**Proteome of cultured human bone marrow mesenchymal stromal cells (1 to 348 of 3830)**

Mesenchymal stromal cells were isolated from bone marrow aspirates of adult orthopaedic surgery patients by density-gradient separation and plastic adherence, then expanded in serum-containing medium. These cells can differentiate into bone, fat and cartilage cells. Here they were analysed undifferentiated, as whole-cell lysates, by label-free data-independent mass spectrometry.

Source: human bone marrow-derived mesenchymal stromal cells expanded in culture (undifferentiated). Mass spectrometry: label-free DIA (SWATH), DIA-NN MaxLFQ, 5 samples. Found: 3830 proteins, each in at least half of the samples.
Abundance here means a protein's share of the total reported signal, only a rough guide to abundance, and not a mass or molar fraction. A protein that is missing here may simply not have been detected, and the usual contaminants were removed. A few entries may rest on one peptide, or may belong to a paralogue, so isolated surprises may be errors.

| rank | gene | share (ppm) | detected in |
| --- | --- | --- | --- |
| 1 | VIM | 49000 | 5/5 |
| 2 | GAPDH | 20000 | 5/5 |
| 3 | ANXA2 | 17000 | 5/5 |
| 4 | LMNA | 12000 | 5/5 |
| 5 | AHNAK | 12000 | 5/5 |
| 6 | H4C1 | 11000 | 5/5 |
| 7 | TPM4 | 9400 | 5/5 |
| 8 | MYH9 | 8100 | 5/5 |
| 9 | FN1 | 8100 | 5/5 |
| 10 | PPIB | 7900 | 5/5 |
| 11 | CALR | 7400 | 5/5 |
| 12 | FLNA | 7200 | 5/5 |
| 13 | COL1A1 | 6900 | 5/5 |
| 14 | CALU | 6500 | 5/5 |
| 15 | CTSD | 6400 | 5/5 |
| 16 | HSPA5 | 6300 | 5/5 |
| 17 | SERPINH1 | 6100 | 5/5 |
| 18 | CALD1 | 6100 | 5/5 |
| 19 | LDHA | 6000 | 5/5 |
| 20 | HSP90B1 | 6000 | 5/5 |
| 21 | HSPB1 | 5900 | 5/5 |
| 22 | P4HB | 5600 | 5/5 |
| 23 | PKM | 5500 | 5/5 |
| 24 | LGALS1 | 5400 | 5/5 |
| 25 | MYL6 | 5300 | 5/5 |
| 26 | RTN4 | 5300 | 5/5 |
| 27 | ENO1 | 5200 | 5/5 |
| 28 | HSPA8 | 5100 | 5/5 |
| 29 | PDIA3 | 4700 | 5/5 |
| 30 | TUBB | 4300 | 5/5 |
| 31 | S100A6 | 4300 | 5/5 |
| 32 | ALDOA | 4200 | 5/5 |
| 33 | CAVIN1 | 4100 | 5/5 |
| 34 | ANXA5 | 4000 | 5/5 |
| 35 | ATP5F1B | 3900 | 5/5 |
| 36 | S100A10 | 3800 | 5/5 |
| 37 | SLC25A3 | 3600 | 5/5 |
| 38 | ATP5F1A | 3400 | 5/5 |
| 39 | ACTN1 | 3400 | 5/5 |
| 40 | TAGLN2 | 3300 | 5/5 |
| 41 | YWHAZ | 2900 | 5/5 |
| 42 | GANAB | 2900 | 5/5 |
| 43 | CTSB | 2800 | 5/5 |
| 44 | P4HA1 | 2700 | 5/5 |
| 45 | RCN1 | 2700 | 5/5 |
| 46 | ACTN4 | 2600 | 5/5 |
| 47 | FKBP10 | 2600 | 5/5 |
| 48 | TPM1 | 2600 | 5/5 |
| 49 | TAGLN | 2500 | 5/5 |
| 50 | CYB5R3 | 2500 | 5/5 |
| 51 | FHL2 | 2400 | 5/5 |
| 52 | ANPEP | 2400 | 5/5 |
| 53 | CRYAB | 2300 | 5/5 |
| 54 | GPS1 | 2300 | 5/5 |
| 55 | PLPP3 | 2300 | 5/5 |
| 56 | NPM1 | 2200 | 5/5 |
| 57 | PRDX1 | 2200 | 5/5 |
| 58 | CKAP4 | 2200 | 5/5 |
| 59 | PLEC | 2100 | 5/5 |
| 60 | RPLP1 | 2100 | 5/5 |
| 61 | HSPA9 | 2000 | 5/5 |
| 62 | FKBP9 | 2000 | 5/5 |
| 63 | CAV1 | 2000 | 5/5 |
| 64 | ITGB1 | 2000 | 5/5 |
| 65 | TPI1 | 1900 | 5/5 |
| 66 | MDH2 | 1900 | 5/5 |
| 67 | CLTC | 1900 | 5/5 |
| 68 | MSN | 1900 | 5/5 |
| 69 | PDIA6 | 1900 | 5/5 |
| 70 | LASP1 | 1800 | 5/5 |
| 71 | CTSZ | 1800 | 5/5 |
| 72 | RCN3 | 1800 | 5/5 |
| 73 | CD63 | 1800 | 5/5 |
| 74 | MYADM | 1800 | 5/5 |
| 75 | PFN1 | 1800 | 5/5 |
| 76 | TPM3 | 1800 | 5/5 |
| 77 | CAVIN3 | 1800 | 5/5 |
| 78 | HNRNPA2B1 | 1800 | 5/5 |
| 79 | PTGIS | 1800 | 5/5 |
| 80 | GNG12 | 1700 | 5/5 |
| 81 | PRKCSH | 1700 | 5/5 |
| 82 | COL1A2 | 1700 | 5/5 |
| 83 | GNAI2 | 1700 | 5/5 |
| 84 | PPL | 1700 | 5/5 |
| 85 | ENAH | 1700 | 5/5 |
| 86 | DPYSL2 | 1700 | 5/5 |
| 87 | HSPD1 | 1700 | 5/5 |
| 88 | FLNB | 1700 | 5/5 |
| 89 | PPIA | 1700 | 5/5 |
| 90 | FHL1 | 1600 | 5/5 |
| 91 | VDAC2 | 1600 | 5/5 |
| 92 | CORO1C | 1600 | 5/5 |
| 93 | ANXA1 | 1600 | 5/5 |
| 94 | MARCKS | 1600 | 5/5 |
| 95 | ADD3 | 1600 | 5/5 |
| 96 | ARL6IP5 | 1500 | 5/5 |
| 97 | HSP90AB1 | 1500 | 5/5 |
| 98 | TUBA4B | 1500 | 5/5 |
| 99 | PGRMC2 | 1500 | 5/5 |
| 100 | CD44 | 1500 | 5/5 |
| 101 | PRDX3 | 1500 | 5/5 |
| 102 | MYH11 | 1500 | 3/5 |
| 103 | HNRNPC | 1500 | 5/5 |
| 104 | HSP90AA1 | 1500 | 5/5 |
| 105 | CAP1 | 1500 | 5/5 |
| 106 | HNRNPK | 1500 | 5/5 |
| 107 | YWHAE | 1500 | 5/5 |
| 108 | THY1 | 1400 | 5/5 |
| 109 | THBS1 | 1400 | 5/5 |
| 110 | WDR1 | 1400 | 5/5 |
| 111 | TUBB4B | 1400 | 5/5 |
| 112 | CSRP1 | 1400 | 5/5 |
| 113 | TMEM109 | 1400 | 5/5 |
| 114 | KIDINS220 | 1400 | 5/5 |
| 115 | RPLP2 | 1400 | 5/5 |
| 116 | COL12A1 | 1400 | 5/5 |
| 117 | EEF1B2 | 1300 | 5/5 |
| 118 | TPM2 | 1300 | 5/5 |
| 119 | SEPTIN2 | 1300 | 5/5 |
| 120 | CDH13 | 1300 | 5/5 |
| 121 | RPS16 | 1300 | 5/5 |
| 122 | SURF4 | 1300 | 5/5 |
| 123 | VAT1 | 1300 | 5/5 |
| 124 | RAN | 1300 | 5/5 |
| 125 | PALLD | 1300 | 5/5 |
| 126 | LAMP1 | 1300 | 5/5 |
| 127 | CANX | 1300 | 5/5 |
| 128 | UBA1 | 1300 | 5/5 |
| 129 | RPS3 | 1300 | 5/5 |
| 130 | TXNDC5 | 1200 | 5/5 |
| 131 | NT5E | 1200 | 5/5 |
| 132 | ERP29 | 1200 | 5/5 |
| 133 | ALDH1L2 | 1200 | 5/5 |
| 134 | RPL22 | 1200 | 5/5 |
| 135 | HNRNPU | 1200 | 5/5 |
| 136 | MYOF | 1200 | 5/5 |
| 137 | TUBB6 | 1200 | 5/5 |
| 138 | PTGES | 1200 | 5/5 |
| 139 | EPDR1 | 1200 | 5/5 |
| 140 | PRDX4 | 1200 | 5/5 |
| 141 | MAP4 | 1200 | 5/5 |
| 142 | MYO1C | 1200 | 5/5 |
| 143 | EEF1G | 1200 | 5/5 |
| 144 | YWHAG | 1200 | 5/5 |
| 145 | VCL | 1200 | 5/5 |
| 146 | SPTAN1 | 1100 | 5/5 |
| 147 | PGK1 | 1100 | 5/5 |
| 148 | RPS9 | 1100 | 5/5 |
| 149 | SEC22B | 1100 | 5/5 |
| 150 | CNN3 | 1100 | 5/5 |
| 151 | RNH1 | 1100 | 5/5 |
| 152 | PRDX5 | 1100 | 5/5 |
| 153 | VDAC1 | 1100 | 5/5 |
| 154 | SOD2 | 1100 | 5/5 |
| 155 | PDLIM7 | 1100 | 5/5 |
| 156 | DDOST | 1100 | 5/5 |
| 157 | LIMA1 | 1100 | 5/5 |
| 158 | KRT7 | 1100 | 5/5 |
| 159 | HADHA | 1100 | 5/5 |
| 160 | FLNC | 1100 | 5/5 |
| 161 | ACTR2 | 1100 | 5/5 |
| 162 | DSTN | 1100 | 5/5 |
| 163 | EEF2 | 1100 | 5/5 |
| 164 | HNRNPD | 1100 | 5/5 |
| 165 | PHGDH | 1100 | 5/5 |
| 166 | HADHB | 1100 | 5/5 |
| 167 | MYL9 | 1100 | 5/5 |
| 168 | RPS14 | 1100 | 5/5 |
| 169 | RPSA | 1100 | 5/5 |
| 170 | UGDH | 1100 | 5/5 |
| 171 | BSG | 1100 | 5/5 |
| 172 | NNMT | 1100 | 5/5 |
| 173 | RPL27A | 1100 | 5/5 |
| 174 | RPS18 | 1000 | 5/5 |
| 175 | ZYX | 1000 | 5/5 |
| 176 | LDHB | 1000 | 5/5 |
| 177 | HSPE1 | 1000 | 5/5 |
| 178 | RPS3A | 1000 | 5/5 |
| 179 | CTTN | 1000 | 5/5 |
| 180 | RPS13 | 1000 | 5/5 |
| 181 | EHD2 | 1000 | 5/5 |
| 182 | MT-CO2 | 1000 | 5/5 |
| 183 | ARPC4 | 1000 | 5/5 |
| 184 | KRT18 | 1000 | 5/5 |
| 185 | RPN1 | 1000 | 5/5 |
| 186 | LRRC59 | 1000 | 5/5 |
| 187 | RPS2 | 1000 | 5/5 |
| 188 | P4HA2 | 1000 | 5/5 |
| 189 | PDLIM5 | 980 | 5/5 |
| 190 | EPHX1 | 980 | 5/5 |
| 191 | GLUD1 | 970 | 5/5 |
| 192 | TLN1 | 970 | 5/5 |
| 193 | GNS | 960 | 5/5 |
| 194 | VCP | 960 | 5/5 |
| 195 | DLST | 960 | 5/5 |
| 196 | SPTBN1 | 950 | 5/5 |
| 197 | EEF1D | 940 | 5/5 |
| 198 | HSPB6 | 930 | 5/5 |
| 199 | SSR4 | 930 | 5/5 |
| 200 | GPI | 930 | 5/5 |
| 201 | NCL | 920 | 5/5 |
| 202 | PLS3 | 920 | 5/5 |
| 203 | YWHAB | 900 | 5/5 |
| 204 | RPL10A | 900 | 5/5 |
| 205 | CYBRD1 | 890 | 5/5 |
| 206 | RRBP1 | 890 | 5/5 |
| 207 | SLC25A5 | 890 | 5/5 |
| 208 | HNRNPA3 | 880 | 5/5 |
| 209 | ATP5MF | 880 | 5/5 |
| 210 | RPS15A | 880 | 5/5 |
| 211 | ANXA6 | 880 | 5/5 |
| 212 | CLIC1 | 870 | 5/5 |
| 213 | SRSF7 | 870 | 5/5 |
| 214 | PSAT1 | 850 | 5/5 |
| 215 | RPL13 | 840 | 5/5 |
| 216 | RPS12 | 840 | 5/5 |
| 217 | PLBD2 | 830 | 5/5 |
| 218 | RPL12 | 830 | 5/5 |
| 219 | AKAP12 | 830 | 5/5 |
| 220 | STOM | 820 | 5/5 |
| 221 | GARS1 | 820 | 5/5 |
| 222 | CD81 | 820 | 5/5 |
| 223 | RAC1 | 820 | 5/5 |
| 224 | ABCB6 | 820 | 5/5 |
| 225 | CUTA | 810 | 5/5 |
| 226 | SYNCRIP | 810 | 5/5 |
| 227 | GSN | 810 | 5/5 |
| 228 | RPL7 | 810 | 5/5 |
| 229 | PDIA4 | 810 | 5/5 |
| 230 | RPS25 | 800 | 5/5 |
| 231 | PI16 | 800 | 4/5 |
| 232 | COX4I1 | 800 | 5/5 |
| 233 | PDLIM4 | 790 | 5/5 |
| 234 | LGALS3 | 790 | 5/5 |
| 235 | GSTP1 | 790 | 5/5 |
| 236 | SRSF3 | 790 | 5/5 |
| 237 | ACTR3 | 790 | 5/5 |
| 238 | TUFM | 780 | 5/5 |
| 239 | RAB7A | 780 | 5/5 |
| 240 | MIF | 780 | 5/5 |
| 241 | SEPTIN9 | 770 | 5/5 |
| 242 | PLOD2 | 770 | 5/5 |
| 243 | AP2B1 | 770 | 5/5 |
| 244 | SNRPD3 | 770 | 5/5 |
| 245 | RACK1 | 760 | 5/5 |
| 246 | ARSA | 760 | 5/5 |
| 247 | ALDH7A1 | 750 | 5/5 |
| 248 | RPS4X | 750 | 5/5 |
| 249 | TSPO | 750 | 5/5 |
| 250 | GLB1 | 750 | 5/5 |
| 251 | DDX1 | 750 | 5/5 |
| 252 | HNRNPM | 750 | 5/5 |
| 253 | HK1 | 740 | 5/5 |
| 254 | RPL11 | 740 | 5/5 |
| 255 | YBX1 | 740 | 5/5 |
| 256 | RPL18 | 740 | 5/5 |
| 257 | RAB15 | 740 | 5/5 |
| 258 | HEXB | 730 | 5/5 |
| 259 | SGSH | 730 | 5/5 |
| 260 | WARS1 | 730 | 5/5 |
| 261 | CD248 | 730 | 5/5 |
| 262 | CNN2 | 730 | 5/5 |
| 263 | HSD17B12 | 730 | 5/5 |
| 264 | MYDGF | 720 | 5/5 |
| 265 | HLA-A | 720 | 5/5 |
| 266 | FKBP2 | 720 | 5/5 |
| 267 | SCARB2 | 710 | 5/5 |
| 268 | CAPZB | 710 | 5/5 |
| 269 | FTH1 | 710 | 5/5 |
| 270 | CS | 710 | 5/5 |
| 271 | RPL31 | 710 | 5/5 |
| 272 | TMEM43 | 710 | 5/5 |
| 273 | TALDO1 | 710 | 5/5 |
| 274 | RPS28 | 710 | 5/5 |
| 275 | RPL34 | 710 | 5/5 |
| 276 | SSR1 | 700 | 5/5 |
| 277 | RAB23 | 700 | 5/5 |
| 278 | ERP44 | 700 | 5/5 |
| 279 | ATP5F1C | 700 | 5/5 |
| 280 | RPN2 | 700 | 5/5 |
| 281 | ENG | 700 | 5/5 |
| 282 | GLS | 700 | 5/5 |
| 283 | DPYSL3 | 700 | 5/5 |
| 284 | ATP5PO | 690 | 5/5 |
| 285 | RPL7A | 690 | 5/5 |
| 286 | ATP5MG | 690 | 5/5 |
| 287 | ARF4 | 690 | 5/5 |
| 288 | AP2S1 | 690 | 5/5 |
| 289 | CD59 | 690 | 5/5 |
| 290 | PYGB | 690 | 5/5 |
| 291 | RPL4 | 690 | 5/5 |
| 292 | CLIC4 | 680 | 5/5 |
| 293 | RPL14 | 680 | 5/5 |
| 294 | PAFAH1B1 | 670 | 5/5 |
| 295 | ASAH1 | 670 | 5/5 |
| 296 | CABP7 | 670 | 3/5 |
| 297 | PCYOX1 | 660 | 5/5 |
| 298 | RPL27 | 660 | 5/5 |
| 299 | MVP | 650 | 5/5 |
| 300 | MYO1B | 650 | 5/5 |
| 301 | TXNRD1 | 650 | 5/5 |
| 302 | ATP5F1D | 650 | 5/5 |
| 303 | SLC1A5 | 640 | 5/5 |
| 304 | RPL17 | 640 | 5/5 |
| 305 | COL6A1 | 640 | 5/5 |
| 306 | H1-5 | 640 | 5/5 |
| 307 | PSMA7 | 640 | 5/5 |
| 308 | IQGAP1 | 640 | 5/5 |
| 309 | RPS19 | 640 | 5/5 |
| 310 | LMO7 | 640 | 5/5 |
| 311 | CCT8 | 640 | 5/5 |
| 312 | ARPC3 | 640 | 5/5 |
| 313 | CRTAP | 630 | 5/5 |
| 314 | AP2M1 | 630 | 5/5 |
| 315 | PRDX2 | 630 | 5/5 |
| 316 | PCK2 | 630 | 5/5 |
| 317 | NONO | 620 | 5/5 |
| 318 | RPL35A | 620 | 5/5 |
| 319 | ESYT2 | 620 | 5/5 |
| 320 | ARPC5 | 620 | 5/5 |
| 321 | HYOU1 | 620 | 5/5 |
| 322 | BCAP31 | 620 | 5/5 |
| 323 | AP2A1 | 620 | 5/5 |
| 324 | SND1 | 610 | 5/5 |
| 325 | TKT | 610 | 5/5 |
| 326 | CKB | 610 | 5/5 |
| 327 | STT3A | 610 | 5/5 |
| 328 | CFL1 | 610 | 5/5 |
| 329 | ACO2 | 610 | 5/5 |
| 330 | SLC3A2 | 610 | 5/5 |
| 331 | RPS7 | 610 | 5/5 |
| 332 | RPL9 | 610 | 5/5 |
| 333 | PRDX6 | 610 | 5/5 |
| 334 | XRCC5 | 600 | 5/5 |
| 335 | ARPC2 | 600 | 5/5 |
| 336 | PHB1 | 600 | 5/5 |
| 337 | RPS11 | 600 | 5/5 |
| 338 | MAP1B | 600 | 5/5 |
| 339 | AK2 | 600 | 5/5 |
| 340 | LMAN2 | 590 | 5/5 |
| 341 | ILF3 | 590 | 5/5 |
| 342 | FBLN2 | 590 | 5/5 |
| 343 | PSMB1 | 590 | 5/5 |
| 344 | YWHAH | 590 | 5/5 |
| 345 | PRCP | 590 | 5/5 |
| 346 | HNRNPA1 | 590 | 5/5 |
| 347 | STAT1 | 590 | 5/5 |
| 348 | SEC11A | 580 | 5/5 |

The most abundant proteins are typical of a fibroblast-like, matrix-producing cell: vimentin, annexin A2, fibronectin, type I collagen and the collagen chaperone SERPINH1, together with the ER folding machinery (BiP, endoplasmin, calreticulin, PPIB, P4HB). Actomyosin components such as myosin-9, caldesmon, transgelin and several tropomyosins also rank high, consistent with contractile cells grown on plastic.